Structural maintenance of chromosomes protein (NCU01323) in Neurospora crassa

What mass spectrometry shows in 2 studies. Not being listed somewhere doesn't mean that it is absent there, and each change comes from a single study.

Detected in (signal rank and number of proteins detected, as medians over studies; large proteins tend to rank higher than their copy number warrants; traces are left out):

• mycelium [rank 970 of 3600 (1 study)]
• conidia [rank 1100 of 3600 (1 study)]
• cultured cells [rank 1700 of 3600 (1 study)]